LAMTOR1 Ragulator complex protein LAMTOR1, Sus scrofa

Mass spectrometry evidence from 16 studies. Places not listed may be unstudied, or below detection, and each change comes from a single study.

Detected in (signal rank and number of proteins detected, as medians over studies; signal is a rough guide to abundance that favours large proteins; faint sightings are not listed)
- liver; #1200 of 5600 (1 study)
- left atrium; #1200 of 5200 (1 study)
- right atrium; #1300 of 5200 (1 study)
- right ventricle; #1300 of 5000 (1 study)
- left ventricle; #1300 of 5000 (1 study)
- cerebral cortex; #1300 of 4600 (1 study)
- airway leukocytes; #1000 of 2400 (1 study)
- longissimus dorsi muscle; #1500 of 5100 (1 study)
- anterior pituitary cells; #1900 of 6400 (1 study)
- IPEC-J2 cells (Sus scrofa with Salmonella enterica); #1100 of 2100 (1 study)
- pancreas; #1900 of 6000 (1 study)
- lung; #1700 of 4600 (1 study)
- lung; #1900 of 6100 (1 study)
- IPEC-J2 cells; #1200 of 2000 (1 study)
- heart left ventricle; #1700 of 3500 (1 study)
- peripheral blood mononuclear cells; #1600 of 2800 (1 study)
- lung lower lobe; #1700 of 3200 (1 study)
- lung upper lobe; #1600 of 2900 (1 study)
- kidney; #1700 of 3300 (1 study)
- caudate nucleus; #2200 of 5100 (1 study)
- heart; #1600 of 2400 (1 study)

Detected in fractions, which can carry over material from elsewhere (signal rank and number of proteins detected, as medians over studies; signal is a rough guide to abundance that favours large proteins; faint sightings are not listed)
- gastric parietal cells, stimulation-associated vesicles; #550 of 2400 (1 study)
- gastric parietal cells, tubulovesicles; #630 of 2400 (1 study)